PDE12 Phosphodiesterase 12 in Equus caballus

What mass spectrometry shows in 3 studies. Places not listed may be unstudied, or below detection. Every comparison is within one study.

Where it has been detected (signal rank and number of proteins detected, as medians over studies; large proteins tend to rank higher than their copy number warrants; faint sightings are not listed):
* left atrium	#1800 of 3800 (2 studies, 770 to 2800)
* left ventricle	#1800 of 3600 (2 studies, 650 to 2900)
* right atrium	#1900 of 3900 (2 studies, 750 to 3100)
* articular cartilage	#1700 of 3000 (1 study)
* right ventricle	#2800 of 4600 (1 study)